RAB31 – Uncharacterized protein in Gallus gallus [E1BTI1]

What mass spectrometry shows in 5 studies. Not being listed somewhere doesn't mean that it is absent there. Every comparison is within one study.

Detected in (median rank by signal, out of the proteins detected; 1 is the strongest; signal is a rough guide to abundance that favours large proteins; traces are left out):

embryonic fibroblasts  #1300 of 2300 (1 study)
liver  #3400 of 5300 (1 study)
chondrogenic micromass culture  #4000 of 5900 (1 study)
bursa of Fabricius (Gallus gallus with Reticuloendotheliosis virus)  #3900 of 5600 (1 study)

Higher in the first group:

day 15 vs day 1 of chondrogenic culture [chondrogenic micromass cultures from chicken embryonic limb bud chondroprogenitor cells]: 4.3-fold (n=3)
day 6 vs day 1 of chondrogenic culture [chondrogenic micromass cultures from chicken embryonic limb bud chondroprogenitor cells]: 3.2-fold (n=3)

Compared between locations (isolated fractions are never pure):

migrasomes (collagen) vs cell body [Gallus gallus embryo cells]: 1.4-fold higher (n=3)